# Uncharacterized protein YffR (yffR) in Escherichia coli [P76549]

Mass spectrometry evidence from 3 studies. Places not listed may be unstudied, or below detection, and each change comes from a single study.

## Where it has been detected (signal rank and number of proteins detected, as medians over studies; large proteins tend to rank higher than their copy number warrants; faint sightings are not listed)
- cultured cells  rank 1900 of 2800 (1 study)

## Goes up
- Escherichia coli K-12 MG1655 cells grown in Gutnick minimal medium and nitrogen-starved for 24 h; sdsR deletion vs wild type: 1.5× (n=3)

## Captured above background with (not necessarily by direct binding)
- pull-downs from Escherichia coli MG1655 lysate with immobilized DXPS-ABP 1 adducts; DXPS-ABP 1 adduct pull-down vs biotin control: 2.2× (n=3, technical repeats)